PRKCE, Protein kinase C epsilon type, Homo sapiens

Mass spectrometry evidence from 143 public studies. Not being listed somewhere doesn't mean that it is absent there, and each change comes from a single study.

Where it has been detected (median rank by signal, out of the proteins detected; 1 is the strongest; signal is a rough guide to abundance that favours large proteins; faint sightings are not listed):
prefrontal cortex	#770 of 5000 (2 studies, 750 to 800)
iPSC-derived cortical neurons	#810 of 4600 (1 study)
premotor cortex	#810 of 3700 (1 study)
brainstem	#840 of 4000 (1 study)
dentate gyrus	#990 of 4900 (1 study)
CA1 region of hippocampus	#1000 of 5300 (1 study)
cerebral cortex	#1100 of 5500 (5 studies, 560 to 2800)
hippocampus	#990 of 4100 (4 studies, 910 to 1100)
entorhinal cortex	#1100 of 4800 (1 study)
perirhinal cortex	#1200 of 4900 (1 study)
white matter	#990 of 3100 (4 studies, 630 to 2100)
middle temporal gyrus	#1100 of 3200 (1 study)
sensorimotor cortex	#1100 of 3200 (1 study)
temporal cortex	#1400 of 4800 (2 studies, 1300 to 1600)
olfactory bulb	#1200 of 3000 (2 studies, 980 to 1400)
temporal lobe	#1400 of 3800 (1 study)
dorsolateral prefrontal cortex	#1200 of 2800 (1 study)
high-grade glioma	#1600 of 4600 (1 study)
iPSC-derived neurons	#2100 of 6900 (3 studies, 1100 to 3900)
colorectal tumor	#2600 of 10000 (1 study)
cerebellum	#1600 of 3700 (4 studies, 1400 to 2700)
substantia nigra	#2000 of 5200 (1 study)
midbrain organoids	#2200 of 6300 (1 study)
induced neurons	#2300 of 6700 (4 studies, 690 to 3900)
meninges	#1400 of 2400 (1 study)
motor cortex	#1600 of 3000 (1 study)
KBM-7 cells	#2600 of 7500 (1 study)
THP-1 macrophages (Homo sapiens with Vaccinia virus)	#2600 of 7200 (1 study)
valve interstitial cells	#2700 of 7600 (1 study)
brain	#2200 of 4900 (4 studies, 2000 to 3100)
SaOS-2 cells	#2700 of 7000 (1 study)
ovary	#1600 of 2300 (1 study)
KCNR cells	#3100 of 8700 (1 study)
parietal cortex	#2000 of 3700 (1 study)
HMy2.C1R cells	#2900 of 7700 (1 study)
occipital cortex	#2100 of 3800 (1 study)
skin mast cells	#1800 of 2900 (1 study)
NB1 cells	#3200 of 8300 (2 studies, 1500 to 5000)
frontal cortex	#2300 of 3900 (4 studies, 620 to 2600)
NALM-6 cells	#3400 of 8100 (1 study)
HepG2 cells	#3600 of 8500 (3 studies, 3200 to 4300)
cerebral organoids	#3200 of 6600 (2 studies, 2300 to 4000)
peripheral blood leukemia cells	#2900 of 5600 (1 study)
HFFF-TERT fibroblasts (Homo sapiens with human cytomegalovirus)	#3300 of 7300 (1 study)
skin-derived mast cells	#2600 of 4100 (1 study)
ovarian tumor	#3500 of 7700 (2 studies, 3200 to 3800)
iPSC-derived macrophages	#3800 of 9100 (1 study)
telencephalic organoids	#3100 of 5900 (1 study)
kidney	#3300 of 6400 (1 study)
MDA-MB-231 cells	#3800 of 8600 (2 studies, 3300 to 4400)
SEM cells	#3700 of 8100 (1 study)
cortical organoids	#2900 of 4900 (3 studies, 690 to 3100)
MAST109 cells	#4000 of 8700 (1 study)
foreskin fibroblasts	#3100 of 4800 (1 study)
mammary epithelial and breast cancer cell lines	#3000 of 4300 (1 study)
Ramos cells	#3800 of 6800 (1 study)
hippocampal graft (Homo sapiens with Mus musculus)	#4000 of 7600 (1 study)
renal proximal tubular epithelial cells	#4100 of 7500 (1 study)
renal proximal tubular epithelial cells (Homo sapiens with BK polyomavirus)	#4200 of 7500 (1 study)
SK-N-BE(2) cells	#4000 of 6800 (2 studies, 3800 to 4200)
anterior lens capsule	#3600 of 5500 (1 study)
HCT116 cells	#4400 of 7800 (2 studies, 3100 to 5600)
fibroblasts (Homo sapiens with Human betaherpesvirus 5)	#4100 of 6900 (1 study)
HFFF-TERT fibroblasts (Homo sapiens with Human betaherpesvirus 5)	#4200 of 7000 (2 studies, 4100 to 4300)
jejunal enterocytes	#3900 of 6200 (1 study)
OCI-Ly1 cells	#4500 of 7900 (1 study)
fibroblasts	#4200 of 7000 (2 studies, 3400 to 5100)
bone marrow mesenchymal stromal cells	#3900 of 5800 (1 study)
iPSC-derived neuronal cells	#4400 of 7600 (1 study)
MCF7 and T47D cells	#4400 of 7400 (1 study)
mesenchymal stem cells	#4000 of 6300 (1 study)
JeKo-1 cells	#3800 of 5500 (1 study)
synovial fibroblasts	#4000 of 6000 (1 study)
MM.1S cells	#4700 of 8300 (1 study)
lentoid bodies	#4900 of 8700 (1 study)
TT cells	#4700 of 8100 (1 study)
urothelial cells (Homo sapiens with BK polyomavirus)	#4600 of 7500 (1 study)
HFFF-TERT fibroblasts (Homo sapiens with Vaccinia virus)	#4400 of 6900 (2 studies, 3300 to 5500)
HFFF-TERT fibroblasts	#4400 of 6900 (2 studies, 3200 to 5600)
differentiated neural progenitor cells	#4100 of 5900 (1 study)
urothelial cells	#4600 of 7500 (1 study)
LM2 cells	#4500 of 7100 (1 study)
hTERT RPE-1 cells	#4800 of 7800 (2 studies, 4700 to 5000)
fibroblasts (Homo sapiens with human cytomegalovirus)	#4500 of 6600 (1 study)
Mast97 cells	#5200 of 8700 (1 study)
glioblastoma cells	#4800 of 7200 (1 study)
A375 cells	#5400 of 9000 (1 study)
U2OS cells	#5200 of 8000 (3 studies, 3700 to 6900)
SH-SY5Y cells	#5700 of 9400 (5 studies, 3300 to 5900)
K562 cells	#5300 of 8100 (1 study)
fibroblasts (Homo sapiens with Murine respirovirus)	#5100 of 7300 (1 study)
BE(2)-C cells	#5100 of 7400 (1 study)
SNU-C5 cells	#5400 of 8000 (1 study)
MEL202 R625G-DEG cells	#5500 of 7900 (1 study)
iPSC-derived dopaminergic neurons	#5800 of 8800 (1 study)
kidney tubular epithelial cells	#6000 of 9200 (1 study)
SNU-C5 cells (Homo sapiens with Escherichia coli)	#6000 of 9100 (1 study)
SK-MEL-28 cells	#6500 of 11000 (1 study)
MDA-MB-468 cells	#6600 of 11000 (1 study)
A549 cells (Homo sapiens with Influenza A virus)	#5900 of 8600 (1 study)
1321N1 cells	#7000 of 11000 (1 study)

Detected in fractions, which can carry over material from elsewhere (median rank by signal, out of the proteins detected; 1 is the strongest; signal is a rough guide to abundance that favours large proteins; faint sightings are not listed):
cerebral cortex, synaptoneurosomes	#270 of 5400 (1 study)
cerebral cortex, insoluble fraction	#200 of 1200 (1 study)
brain, sarkosyl-insoluble fraction	#310 of 2500 (1 study)
angular gyrus, sarkosyl-insoluble fraction	#650 of 7500 (1 study)
angular gyrus, Sarkosyl-soluble fraction	#520 of 4000 (1 study)
frontal cortex, sarkosyl-insoluble fraction	#410 of 2100 (1 study)
brain white matter, myelin	#820 of 4600 (1 study)
cerebral cortex, microvessels	#1400 of 6100 (1 study)
spinal cord, synaptoneurosomes	#1400 of 5500 (1 study)

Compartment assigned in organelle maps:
cytosol	SGBS adipocytes, SGBS preadipocytes, iNeurons

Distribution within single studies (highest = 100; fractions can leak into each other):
autonomic ganglia cancer cell lines 100, kidney cancer cell lines 89, central nervous system cancer cell lines 87, pleura cancer cell lines 85, down to esophagus cancer cell lines 38
MCF7 cells 100, T47D cells 87, BT-20 cells 77, CAL-51 cells 75, down to SUM149PT cells 33
Kasumi-9 cells 100, P30-OHKUBO cells 90, COG-LL-402h cells 86, COG-LL-394h cells 84, down to MOLT-14 cells 11

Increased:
10-week cortical organoids differentiated from human induced pluripotent stem cells vs human induced pluripotent stem cells (UCLiOO017-A-1 line) | cortical organoids (IDMA medium) vs undifferentiated iPSCs | quantified only in IDMA organoid (n=3)
10-week cortical organoids differentiated from human induced pluripotent stem cells vs human induced pluripotent stem cells (UCLiOO017-A-1 line) | cortical organoids (BrainPhys medium) vs undifferentiated iPSCs | quantified only in BrainPhys organoid (n=3)
embryoid bodies differentiated from human H9 embryonic stem cells vs human H9 embryonic stem cells | embryoid body differentiation vs undifferentiated stem cells | 1.5x (n=3)
embryoid bodies differentiated from human HS980 embryonic stem cells vs human HS980 embryonic stem cells | embryoid body differentiation vs undifferentiated stem cells | 2x (n=3)
human hiPSC-derived Ngn2-induced neurons vs human hiPSCs | Ngn2-induced neurons (18 days) vs hiPSCs | 16x (n=2)
H9 human embryonic stem cells differentiating into induced neurons by NGN2 induction | day 1 vs day 0 of neuronal differentiation | 2.6x (n=2)
H9 human embryonic stem cells differentiating into induced neurons by NGN2 induction | day 2 vs day 0 of neuronal differentiation | 6x (n=2)
H9 human embryonic stem cells differentiating into induced neurons by NGN2 induction | day 4 vs day 0 of neuronal differentiation | 9x (n=2)
H9 human embryonic stem cells differentiating into induced neurons by NGN2 induction | day 6 vs day 0 of neuronal differentiation | 10x (n=2); this study has 3 more such comparisons
human iPSC-derived NGN2-induced glial-free excitatory neurons (igNeurons) differentiated from iPSCs | 9 days of differentiation vs undifferentiated iPSCs | 110x (n=3)
human iPSC-derived NGN2-induced glial-free excitatory neurons (igNeurons) differentiated from iPSCs | day 40 neurons vs undifferentiated iPSCs | 180x (n=3)
human iPSC-derived cells carrying doxycycline-inducible NGN2, cultured feeder-free | day 7 of neuronal induction vs undifferentiated iPSCs | quantified only in Day 7 neurons (n=3)
human iPSC-derived cells carrying doxycycline-inducible NGN2, cultured feeder-free | day 14 of neuronal induction vs undifferentiated iPSCs | quantified only in Day 14 neurons (n=3)
human NGN3-inducible iPSC-derived neurons (NGN3m line) differentiated in culture | day 5 vs day 3 of doxycycline-induced NGN3 differentiation | 1.6x (n=3)
human JeKo-1 mantle cell lymphoma cells with CRISPR activation | RNF19B activation vs non-targeting control, both after CTL019 CAR-T cells | 2.5x (n=3)
human MCF7 breast cancer cells | STARD7 shRNA knockdown vs control shRNA | 1.5x (n=3)
human MDA-MB-231 breast cancer cells | palbociclib (7 days) vs DMSO, in serum-containing medium | 1.5x (n=2)
human MDA-MB-231 breast cancer cells | palbociclib (7 days) vs DMSO, serum-free medium for the last 24 h | 1.4x (n=3)
human ReNcell neural stem cells differentiated into neurons | day 3 vs day 0 of neuronal induction, 2D culture | 1.9x (n=2)
human ReNcell neural stem cells differentiated into neurons | day 8 vs day 0 of neuronal induction, 2D culture | 2.4x (n=2)
human ReNcell neural stem cells differentiated into neurons | day 18 vs day 0 of neuronal induction, 2D culture | 2.3x (n=2)
human ReNcell neural stem cells differentiated into neurons | day 8 vs day 0 of neuronal induction, 3D culture | 1.9x (n=2)
human ReNcell neural stem cells differentiated into neurons | day 18 vs day 0 of neuronal induction, 3D culture | 2x (n=2)
intact dorsal forebrain-enriched telencephalic organoids grown from human H9 embryonic stem cells | day 60 vs day 40 | 1.6x (n=3)
intact dorsal forebrain-enriched telencephalic organoids grown from human H9 embryonic stem cells | day 90 vs day 60 | 1.8x (n=3)

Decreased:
primary B cells isolated from human peripheral blood and cultured | EBV infection (2 days) vs uninfected | 1.6x (n=3)
primary B cells isolated from human peripheral blood and cultured | EBV infection (4 days) vs uninfected | 2.3x (n=3)
primary B cells isolated from human peripheral blood and cultured | EBV infection (7 days) vs uninfected | 2.3x (n=3)
primary B cells isolated from human peripheral blood and cultured | EBV infection (14 days) vs uninfected | 2.2x (n=3)
primary B cells isolated from human peripheral blood and cultured | EBV infection (28 days) vs uninfected | 2.8x (n=3)
chromatin fraction of human BLaER1 cells | 24 h after induction vs uninduced, both DMSO vehicle | 2.7x (n=3)
brain microvessels isolated from post-mortem human cortex | development group (neonates and infants) vs children and adults | 1.9x (n=10)
frontal cortex tissue homogenates from human donors | cerebral amyloid angiopathy vs non-demented controls (Braak 0-3) | 1.6x (n=5)
human HEK293T cells | abasic-modified miR-34a vs negative control siRNA | 1.3x (n=5)
proliferative early-passage human IMR90 lung fibroblasts | DMAG-17 (3 days) vs untreated | quantified only in untreated (n=3)
human induced pluripotent stem cells 201B7 vs human dermal fibroblasts HDF1388 in culture | iPSC 201B7 vs parental dermal fibroblasts | quantified only in Fibroblasts (n=3)
Mel-167 circulating melanoma tumor cell line with doxycycline-inducible CTTN shRNA | doxycycline-induced CTTN knockdown vs uninduced | 2.1x (n=3)
human MM.1S multiple myeloma cells | E14 (1 µM, 18 h) vs DMSO | 1.9x (n=4)
human PaTu-8902 pancreatic cancer cells | 5 uM brequinar (7 days) vs DMSO | 1.4x (n=3)
human SEM B-cell acute lymphoblastic leukemia cells carrying an auxin-inducible degron on CTCF | CTCF degradation by IAA (48 h) vs untreated | 1.3x (n=3)

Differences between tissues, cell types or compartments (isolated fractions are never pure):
Homo sapiens A549 cells | late vs early endosomes, infected without amphotericin B | 1.5x lower (n=3)
extracellular vesicles isolated by density gradient from postmortem brain tissue of individuals with Alzheimer's disease | density fraction 4 (endo-lysosomal-enriched EVs) vs fraction 1 (plasma membrane-enriched EVs) | 2.8x higher (n=8)
washed milk fat globules from human breast milk | milk fat globule membrane fraction vs intact milk fat globules | 4.2x higher (n=12)
Homo sapiens CD4+ T cells | nucleus vs cytosol, resting cells | 3.1x lower (n=3)
Homo sapiens CD4+ T cells | membrane/organelle fraction vs cytosol, resting cells | 2.2x lower (n=3)
cortical brain tissue of healthy adult humans | isolated cerebral vessels vs bulk cortical tissue | 2.9x lower (n=4)

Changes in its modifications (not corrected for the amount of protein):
S346 phosphorylation (Q02156): human OVCAR5 ovarian cancer cells | cisplatin for 24 h vs untreated, V5-CT45 cells | 2.5x higher (n=4)
S346 phosphorylation (Q02156): human skin-derived mast cells cultured from skin | SCF (30 min) vs untreated | quantified only in SCF 30 min (n=3)
S346 phosphorylation (Q02156): human skin-derived mast cells cultured from foreskin tissue | SCF (30 min) vs untreated | quantified only in SCF 30 min (n=3)
S350 phosphorylation (Q02156): human OVCAR5 ovarian cancer cells | cisplatin for 24 h vs untreated, V5-CT45 cells | 2.5x higher (n=4)
S368 phosphorylation (Q02156): human BL-2 Burkitt lymphoma cells | 30 min anti-IgM stimulation vs unstimulated, both with DMSO solvent | 1.4x higher (n=2)
S368 phosphorylation (Q02156): human cardiac myocytes (HCM) in culture | 10% serum (10 min) vs untreated | 1.5x higher (n=4)
S368 phosphorylation (Q02156): human coronary artery endothelial cells in culture | VEGFA (5 min) vs untreated | quantified only in VEGFA 5 min (n=4)
S368 phosphorylation (Q02156): human D425 medulloblastoma cells | Prostetin (250 nM, 1 h) vs DMSO, both stimulated with bFGF | 2.3x higher (n=3)
S368 phosphorylation (Q02156): human DLD-1 cells | 10% serum (10 min) vs untreated | 3.2x higher (n=4)
S368 phosphorylation (Q02156): human ML-1 cells | 10% serum (10 min) vs untreated | 1.8x higher (n=4)
S368 phosphorylation (Q02156): human PANC-1 pancreatic carcinoma cells | vvDD-IL2 vaccinia virus infection vs mock | 1.5x higher (n=4)
T710 phosphorylation (Q02156): human PANC-1 pancreatic carcinoma cells | vvDD-IL2 vaccinia virus infection vs mock | 2.3x lower (n=4)
T710 phosphorylation (Q02156): differentiated human SGBS adipocytes at day 12 | 2 µM rosiglitazone vs solvent control | 3.4x higher (n=4)